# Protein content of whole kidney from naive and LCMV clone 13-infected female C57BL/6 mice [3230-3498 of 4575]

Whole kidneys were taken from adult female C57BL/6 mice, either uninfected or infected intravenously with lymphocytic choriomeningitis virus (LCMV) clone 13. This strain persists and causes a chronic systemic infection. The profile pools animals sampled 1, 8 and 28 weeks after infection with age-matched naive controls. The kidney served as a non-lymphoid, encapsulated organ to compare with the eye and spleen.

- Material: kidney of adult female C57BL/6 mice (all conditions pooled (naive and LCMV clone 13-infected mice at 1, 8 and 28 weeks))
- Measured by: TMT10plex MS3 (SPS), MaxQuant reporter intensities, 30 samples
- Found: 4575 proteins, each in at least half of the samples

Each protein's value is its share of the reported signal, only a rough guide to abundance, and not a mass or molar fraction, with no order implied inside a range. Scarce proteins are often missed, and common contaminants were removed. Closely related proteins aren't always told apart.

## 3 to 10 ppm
gene name	protein name
Abhd10	Palmitoyl-protein thioesterase ABHD10, mitochondrial
Abracl	Costars family protein ABRACL
Acbd5	Acyl-CoA-binding domain-containing protein 5
Adcy6	Adenylate cyclase type 6
Adipoq	Adiponectin
Afap1	Actin filament-associated protein 1
Ago1	Protein argonaute-1
Alpk2	Alpha-protein kinase 2
Ampd3	AMP deaminase 3
Anxa13	Annexin A13
Appl2	DCC-interacting protein 13-beta
Arhgef18	Rho guanine nucleotide exchange factor 18
Atg5	Autophagy protein 5
Atg7	Ubiquitin-like modifier-activating enzyme ATG7
Atl2	Atlastin-2
Bag2	BAG family molecular chaperone regulator 2
Baiap2l1	BAR/IMD domain-containing adapter protein 2-like 1
Baz1b	Tyrosine-protein kinase BAZ1B
Bin1	Myc box-dependent-interacting protein 1
Bles03	UPF0696 protein C11orf68 homolog
Bst2	Bone marrow stromal antigen 2
Cacna2d1	Voltage-dependent calcium channel subunit alpha-2/delta-1
Cbr2	Carbonyl reductase [NADPH] 2
Ccz1	Vacuolar fusion protein CCZ1 homolog
Cd38	ADP-ribosyl cyclase/cyclic ADP-ribose hydrolase 1
Cdh2	Cadherin-2
Cdh6	Cadherin-6
Cdipt	CDP-diacylglycerol--inositol 3-phosphatidyltransferase
Cdkn2aip	CDKN2A-interacting protein
Ces1e	Carboxylesterase 1E
Chmp2a	Charged multivesicular body protein 2a
Chtop	Chromatin target of PRMT1 protein
Cmtr1	Cap-specific mRNA (nucleoside-2'-O-)-methyltransferase 1
Cnn1	Calponin-1
Cnnm2	Metal transporter CNNM2
Coa6	Cytochrome c oxidase assembly factor 6 homolog
Commd5	COMM domain-containing protein 5
Cox7a2l	Cytochrome c oxidase subunit 7A2-like, mitochondrial
Cstf3	Cleavage stimulation factor subunit 3
Cxadr	Coxsackievirus and adenovirus receptor homolog
Dennd1a	DENN domain-containing protein 1A
Dis3	Exosome complex exonuclease RRP44
Dnajb6	DnaJ homolog subfamily B member 6
Dsg2	Desmoglein-2
Ebp	3-beta-hydroxysteroid-Delta(8),Delta(7)-isomerase
Eif2ak2	Interferon-induced, double-stranded RNA-activated protein kinase
Elmo2	Engulfment and cell motility protein 2
Elp1	Elongator complex protein 1
Emc6	ER membrane protein complex subunit 6
Eml4	Echinoderm microtubule-associated protein-like 4
Endod1	Endonuclease domain-containing 1 protein
Engase	Cytosolic endo-beta-N-acetylglucosaminidase
Esam	Endothelial cell-selective adhesion molecule
Exosc7	Exosome complex exonuclease RRP42
Fabp7	Fatty acid-binding protein, brain
Fastkd2	FAST kinase domain-containing protein 2, mitochondrial
Fbln5	Fibulin-5
Fdx2	Ferredoxin-2, mitochondrial
Fnbp1	Formin-binding protein 1
Fnbp1l	Formin-binding protein 1-like
FRRS1	Ferric-chelate reductase 1
Fuca2	Plasma alpha-L-fucosidase
Fut8	Alpha-(1,6)-fucosyltransferase
Galc	Galactocerebrosidase
Gamt	Guanidinoacetate N-methyltransferase
Gapvd1	GTPase-activating protein and VPS9 domain-containing protein 1
Gga1	ADP-ribosylation factor-binding protein GGA1
Ggh	Gamma-glutamyl hydrolase
Ghdc	GH3 domain-containing protein
Git1	ARF GTPase-activating protein GIT1
Glb1l	Beta-galactosidase-1-like protein
Gnao1	Guanine nucleotide-binding protein G(o) subunit alpha
Gosr1	Golgi SNAP receptor complex member 1
Gprc5c	G-protein coupled receptor family C group 5 member C
Grin2d	Glutamate receptor ionotropic, NMDA 2D
Gsk3a	Glycogen synthase kinase-3 alpha
Gstm7	Glutathione S-transferase Mu 7
Gtpbp4	GTP-binding protein 4
Guf1	Translation factor Guf1, mitochondrial
Habp4	Intracellular hyaluronan-binding protein 4
Hdgfl2	Hepatoma-derived growth factor-related protein 2
Hectd1	E3 ubiquitin-protein ligase HECTD1
Herc4	Probable E3 ubiquitin-protein ligase HERC4
Hexim1	Protein HEXIM1
Hsd17b7	3-keto-steroid reductase/17-beta-hydroxysteroid dehydrogenase 7
Hspa14	Heat shock 70 kDa protein 14
Il16	Pro-interleukin-16
Insr	Insulin receptor
Itih3	Inter-alpha-trypsin inhibitor heavy chain H3
Kdm1a	Lysine-specific histone demethylase 1A
Klc1	Kinesin light chain 1
L1cam	Neural cell adhesion molecule L1
Lancl1	Glutathione S-transferase LANCL1
Larp4	La-related protein 4
Lemd2	LEM domain-containing protein 2
Lias	Lipoyl synthase, mitochondrial
Limch1	LIM and calponin homology domains-containing protein 1
Lmod1	Leiomodin-1
Lrrc40	Leucine-rich repeat-containing protein 40
Lrrc8a	Volume-regulated anion channel subunit LRRC8A
Lrrfip2	Leucine-rich repeat flightless-interacting protein 2
Lsm8	U6 snRNA-associated Sm-like protein LSm8
Ltn1	E3 ubiquitin-protein ligase listerin
Lzic	Protein LZIC
Mal2	Protein MAL2
Matn2	Matrilin-2
Mavs	Mitochondrial antiviral-signaling protein
Mboat7	Membrane-bound acylglycerophosphatidylinositol O-acyltransferase MBOAT7
Mdp1	Magnesium-dependent phosphatase 1
Memo1	Protein MEMO1
Mgat1	Alpha-1,3-mannosyl-glycoprotein 2-beta-N-acetylglucosaminyltransferase
Mmgt1	ER membrane protein complex subunit 5
Mms19	MMS19 nucleotide excision repair protein homolog
Mob1a/Mob1b	MOB kinase activator 1A
Mob4	MOB-like protein phocein
Mov10	Putative helicase MOV-10
Mras	Ras-related protein M-Ras
Mrpl18	Large ribosomal subunit protein uL18m
Mrpl44	Large ribosomal subunit protein mL44
Mrpl49	Large ribosomal subunit protein mL49
Mrps17	Small ribosomal subunit protein uS17m
Mrps18b	Small ribosomal subunit protein mS40
Mrps25	Small ribosomal subunit protein mS25
Mrps34	Small ribosomal subunit protein mS34
Mrto4	mRNA turnover protein 4 homolog
Mto1	5-taurinomethyluridine-[tRNA] synthase subunit MTO1, mitochondrial
Myadm	Myeloid-associated differentiation marker
Naa10/Naa11	N-alpha-acetyltransferase 10
Naa25	N-alpha-acetyltransferase 25, NatB auxiliary subunit
Ncoa7	Nuclear receptor coactivator 7
Nek9	Serine/threonine-protein kinase Nek9
Nf1	Neurofibromin
Nfic/Nfix	Nuclear factor 1 C-type
Nfkb1	Nuclear factor NF-kappa-B p105 subunit
Nif3l1	NIF3-like protein 1
Nmi	N-myc-interactor
Nmrk1	Nicotinamide riboside kinase 1
Nphs1	Nephrin
Npnt	Nephronectin
Npr1	Atrial natriuretic peptide receptor 1
Nup37	Nucleoporin Nup37
Obp1b	Odorant-binding protein 1b
Oga	Protein O-GlcNAcase
Oma1	Metalloendopeptidase OMA1, mitochondrial
Opa3	Optic atrophy 3 protein homolog
Osgep	tRNA N6-adenosine threonylcarbamoyltransferase
Pacs1	Phosphofurin acidic cluster sorting protein 1
Pank4	4'-phosphopantetheine phosphatase
Pars2	Probable proline--tRNA ligase, mitochondrial
Pbdc1	Protein PBDC1
Pdcl3	Phosducin-like protein 3
Pdlim1	PDZ and LIM domain protein 1
Pex11b	Peroxisomal membrane protein 11B
Pex14	Peroxisomal membrane protein PEX14
Pex16	Peroxisomal membrane protein PEX16
Pgghg	Protein-glucosylgalactosylhydroxylysine glucosidase
Pgm5	Phosphoglucomutase-like protein 5
Phf5a	PHD finger-like domain-containing protein 5A
Piezo1	Piezo-type mechanosensitive ion channel component 1
Pigt	GPI-anchor transamidase component PIGT
Pisd	Phosphatidylserine decarboxylase proenzyme, mitochondrial
Pkn2	Serine/threonine-protein kinase N2
Pla2g4a	Cytosolic phospholipase A2
Plekhf2	Pleckstrin homology domain-containing family F member 2
Plrg1	Pleiotropic regulator 1
Poldip3	Polymerase delta-interacting protein 3
Polr3e	DNA-directed RNA polymerase III subunit RPC5
Postn	Periostin
Ppfibp1	Liprin-beta-1
Ppih	Peptidyl-prolyl cis-trans isomerase H
Ppm1k	Protein phosphatase Mn(2+)-dependent 1K
Ppp1r8	Nuclear inhibitor of protein phosphatase 1
Ppp2r5c	Serine/threonine-protein phosphatase 2A 56 kDa regulatory subunit gamma isoform
Pqbp1	Polyglutamine-binding protein 1
Prkci	Protein kinase C iota type
Psme4	Proteasome activator complex subunit 4
Psmg2	Proteasome assembly chaperone 2
Ptgis	Prostacyclin synthase
Ptk2	Focal adhesion kinase 1
Ptk2b	Protein-tyrosine kinase 2-beta
Ptp4a1	Protein tyrosine phosphatase type IVA 1
Ptpn9	Tyrosine-protein phosphatase non-receptor type 9
Ptprj	Receptor-type tyrosine-protein phosphatase eta
Pum1	Pumilio homolog 1
Q6PIU9	Uncharacterized protein FLJ45252 homolog
Q9CYI0	Protein Njmu-R1
Rab25	Ras-related protein Rab-25
Rab32	Ras-related protein Rab-32
Rabgef1	Rab5 GDP/GTP exchange factor
Ralgapa1	Ral GTPase-activating protein subunit alpha-1
Rap2c/Rap2a/Rap2b	Ras-related protein Rap-2c
Rapgef3	Rap guanine nucleotide exchange factor 3
Rasip1	Ras-interacting protein 1
Rdh10	Retinol dehydrogenase 10
Reep6	Receptor expression-enhancing protein 6
Retn	Resistin
Rimoc1	RAB7A-interacting MON1-CCZ1 complex subunit 1
Riox2	Ribosomal oxygenase 2
Rnase4	Ribonuclease 4
Rnf214	RING finger protein 214
Rps6ka1	Ribosomal protein S6 kinase alpha-1
Rrm1	Ribonucleoside-diphosphate reductase large subunit
Rtf1	RNA polymerase-associated protein RTF1 homolog
Safb2	Scaffold attachment factor B2
Scyl1	N-terminal kinase-like protein
Sdf2l1	Stromal cell-derived factor 2-like protein 1
Sdf4	45 kDa calcium-binding protein
Sec24a	Protein transport protein Sec24A
Septin8	Septin-8
Serpina3n	Serine protease inhibitor A3N
Sestd1	SEC14 domain and spectrin repeat-containing protein 1
Sh3bgrl2	SH3 domain-binding glutamic acid-rich-like protein 2
Sh3gl2	Endophilin-A1
Sirpa	Tyrosine-protein phosphatase non-receptor type substrate 1
Skt	Sickle tail protein
Slc44a1	Choline transporter-like protein 1
Slc7a7	Y+L amino acid transporter 1
Slfn5	Schlafen family member 5
Sltm	SAFB-like transcription modulator
Smap2	Stromal membrane-associated protein 2
Smarcd2	SWI/SNF-related matrix-associated actin-dependent regulator of chromatin subfamily D member 2
Smarce1	SWI/SNF-related matrix-associated actin-dependent regulator of chromatin subfamily E member 1
Smpdl3a	Cyclic GMP-AMP phosphodiesterase SMPDL3A
Snap47	Synaptosomal-associated protein 47
Snrpg	Small nuclear ribonucleoprotein G
Snta1	Alpha-1-syntrophin
Son	Protein SON
Sptlc2	Serine palmitoyltransferase 2
Srm	Spermidine synthase
Srr	Serine racemase
Srrm1	Serine/arginine repetitive matrix protein 1
Srsf10	Serine/arginine-rich splicing factor 10
Stau1	Double-stranded RNA-binding protein Staufen homolog 1
Stim1	Stromal interaction molecule 1
Stk38	Serine/threonine-protein kinase 38
Stmn1/Stmn2	Stathmin
Strip1	Striatin-interacting protein 1
Stx8	Syntaxin-8
Stxbp1	Syntaxin-binding protein 1
Surf1	Surfeit locus protein 1
Tbce	Tubulin-specific chaperone E
Them6	Protein THEM6
Thtpa	Thiamine-triphosphatase
Timm8b	Mitochondrial import inner membrane translocase subunit Tim8 B
Tm9sf1	Transmembrane 9 superfamily member 1
Tollip	Toll-interacting protein
Tom1l2	TOM1-like protein 2
Tomm22	Mitochondrial import receptor subunit TOM22 homolog
Tram1	Translocating chain-associated membrane protein 1
Trappc9	Trafficking protein particle complex subunit 9
Trim2	Tripartite motif-containing protein 2
Tulp3	Tubby-related protein 3
Tysnd1	Peroxisomal leader peptide-processing protease
Ube2j1	Ubiquitin-conjugating enzyme E2 J1
Ubr1	E3 ubiquitin-protein ligase UBR1
Uchl1	Ubiquitin carboxyl-terminal hydrolase isozyme L1
V-AKT	AKT kinase-transforming protein
Vamp3	Vesicle-associated membrane protein 3
Vasp	Vasodilator-stimulated phosphoprotein
Vcpip1	Deubiquitinating protein VCPIP1
Vps16	Vacuolar protein sorting-associated protein 16 homolog
Wasl	Actin nucleation-promoting factor WASL
Wdr37	WD repeat-containing protein 37
Wipi1	WD repeat domain phosphoinositide-interacting protein 1
Wnk1	Serine/threonine-protein kinase WNK1
Yipf1	Protein YIPF1
Zc3h11a	Zinc finger CCCH domain-containing protein 11A
Zc3hc1	Zinc finger C3HC-type protein 1
Zranb2	Zinc finger Ran-binding domain-containing protein 2